# Solanum lycopersicum Catalase isozyme 1 (CAT1)

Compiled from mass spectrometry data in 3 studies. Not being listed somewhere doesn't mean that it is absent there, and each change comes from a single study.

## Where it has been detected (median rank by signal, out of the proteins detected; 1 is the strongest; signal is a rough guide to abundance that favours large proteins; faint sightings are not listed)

  stamen: #65 of 2100 (1 study)
  leaf: #930 of 2100 (1 study)

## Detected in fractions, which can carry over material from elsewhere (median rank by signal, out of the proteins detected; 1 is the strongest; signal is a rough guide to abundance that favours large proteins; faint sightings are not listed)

  phloem exudate: #20 of 1900 (1 study)